## Cardiotrophin-1 (CTF1) in Homo sapiens [Q16619]

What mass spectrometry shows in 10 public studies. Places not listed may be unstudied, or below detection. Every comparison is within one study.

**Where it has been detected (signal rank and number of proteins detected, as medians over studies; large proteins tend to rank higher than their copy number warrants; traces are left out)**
bone marrow mesenchymal stem cells  #2800 of 4000 (1 study)
soleus muscle  #3400 of 5800 (1 study)
right atrium  #3600 of 5200 (1 study)

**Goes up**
Torin vs DMSO, in cultured human cells (FamC set): 1.4-fold (n=4)
replicative senescent vs proliferative, both ATP-supplemented, in NP-40-soluble fraction of human IMR90 lung fibroblasts: 1.7-fold (n=4)
DMAG-17 (3 days) vs untreated, in proliferative early-passage human IMR90 lung fibroblasts: 2-fold (n=3)
formalin-fixed paraffin-embedded vs fresh frozen preservation, in WHO grade I meningioma tumour tissue from patients: 2.3-fold (n=8)

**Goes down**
Torin plus ATR inhibitor vs Torin alone, in cultured human cells (FamC set): 1.3-fold (n=4)
iPSC 201B7 vs parental dermal fibroblasts, in human induced pluripotent stem cells 201B7 vs human dermal fibroblasts HDF1388 in culture: quantified only in Fibroblasts (n=3)
10 µM TBBPA vs DMSO (8 days), in in vitro differentiated human SGBS adipocytes: 2-fold (n=4)

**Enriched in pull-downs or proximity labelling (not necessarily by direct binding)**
3D spheres enriched for cancer stem cells vs adherent 2D culture, in primary high-grade serous ovarian cancer cells derived from patient ascites and cultured ex vivo: 3.1-fold (n=10)

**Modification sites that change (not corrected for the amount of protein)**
S7 phosphorylation (Q16619): 10% serum (10 min) vs untreated, in human cardiac myocytes (HCM) in culture: 6.9-fold higher (n=4)